== Proteins co-purifying with HA-tagged LUBEL N-terminal fragment from Drosophila melanogaster larval muscle carcass ==

LUBEL is the fruit fly counterpart of HOIP, the catalytic subunit of the linear ubiquitin chain assembly complex, which builds head-to-tail (M1-linked) ubiquitin chains. An HA-tagged N-terminal fragment (residues 1-872) was expressed in muscle with Mef2-GAL4. It was pulled down with anti-HA antibody from body-wall carcass fillets of third-instar larvae. Larvae expressing LacZ served as the control for proteins that bind the beads or antibody non-specifically.

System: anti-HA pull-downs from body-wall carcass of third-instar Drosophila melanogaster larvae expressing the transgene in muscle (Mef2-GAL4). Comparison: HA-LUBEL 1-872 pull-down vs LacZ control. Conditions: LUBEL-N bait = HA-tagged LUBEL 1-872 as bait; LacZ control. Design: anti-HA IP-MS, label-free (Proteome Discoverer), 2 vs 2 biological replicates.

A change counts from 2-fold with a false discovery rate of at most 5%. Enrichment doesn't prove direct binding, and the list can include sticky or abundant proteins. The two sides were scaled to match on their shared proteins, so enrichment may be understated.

Of 388 proteins tested, 48 were enriched.

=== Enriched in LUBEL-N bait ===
Gene,Protein,Factor,Consistent replicates
LUBEL,E3 ubiquitin-protein ligase lubel,1600-fold,2/2
Amph,Endophilin-A,460-fold,2/2
CkIIbeta,Casein kinase II subunit beta,280-fold,2/2
CkIIalpha,"Casein kinase IIalpha, isoform C",110-fold,2/2
tfc,LP02252p,67-fold,2/2
CG15597-RA,MIP10548p,27-fold,2/2
FER,Tyrosine-protein kinase,22-fold,2/2
RpL7,"Ribosomal protein L7, isoform B",18-fold,2/2
hlk,"Lethal (2) 01289, isoform K",17-fold,2/2
teq,"Tequila, isoform G",17-fold,2/2
Hou,Houki,16-fold,2/2
pAbp,Polyadenylate-binding protein,13-fold,2/2
RpL3-RA,LP14077p,13-fold,2/2
Msr-110,"Msr-110, isoform C",12-fold,2/2
yps,LD37574p,12-fold,2/2
hrp48,Heterogeneous nuclear ribonucleoprotein,11-fold,2/2
RpL4,Large ribosomal subunit protein uL4,10-fold,2/2
Dmel\CG8475,Phosphorylase b kinase regulatory subunit,10-fold,2/2
CG6904-RA,Glycogen [starch] synthase,10-fold,2/2
CG10359,GM10015p,9.4-fold,2/2
RpL18,Large ribosomal subunit protein eL18,9.1-fold,2/2
RpLP0,Large ribosomal subunit protein uL10,8.7-fold,2/2
CG7611,WD repeat-containing protein 26 homolog,8.3-fold,2/2
RanBPM,"Ran-binding protein M, isoform F",8.1-fold,2/2
Imp,IGF-II mRNA-binding protein,7.6-fold,2/2
l(3)mbn,Protein lethal(3)malignant blood neoplasm 1,7.3-fold,2/2
par-1,"Par-1, isoform L",7-fold,2/2
larp,"La related protein, isoform F",6.2-fold,2/2
bor,ATPase family AAA domain-containing protein 3A homolog,6.2-fold,2/2
Hsp60A,Heat shock protein 60A,6-fold,2/2
RpLP1,Large ribosomal subunit protein P1,5.8-fold,2/2
Lcp3,Larval cuticle protein 3,5.4-fold,2/2
Fib-RA,rRNA 2'-O-methyltransferase fibrillarin,5.3-fold,2/2
AGO2,Protein argonaute-2,5.2-fold,2/2
RpL7A,60S ribosomal protein L7a,5.2-fold,2/2
Dmel\CG8492,lysozyme,4.7-fold,2/2
RpL19,Large ribosomal subunit protein eL19,4.7-fold,2/2
RpLP2,Large ribosomal subunit protein P2,4.6-fold,2/2
lark,RNA-binding protein lark,4.4-fold,2/2
Dmel\CG7766,Phosphorylase b kinase regulatory subunit,4.3-fold,2/2
RpL8,Large ribosomal subunit protein uL2,3.8-fold,2/2
Lon,"Lon protease homolog, mitochondrial",3.7-fold,2/2
CG15027-RA,FI17514p1,3.7-fold,2/2
PhKgamma,Phosphorylase kinase,3.7-fold,2/2
Dmel\CG32241,Uncharacterized protein,3.7-fold,2/2
Fmr1,"Fmr1, isoform G",3.6-fold,2/2
Hsc70-3,Endoplasmic reticulum chaperone BiP,3-fold,2/2
Hsc70-4,Heat shock 70 kDa protein cognate 4,2.7-fold,2/2

Both the catalytic (alpha) and regulatory (beta) subunits of casein kinase II are strongly enriched alongside the bait, consistent with co-purification of the kinase. Ribosomal proteins, poly(A)-binding protein and hnRNP proteins are common non-specific binders in pull-downs, so their enrichment should be read with caution. Glycogen synthase and a phosphorylase kinase regulatory subunit also co-purify, which fits the muscle setting of the experiment.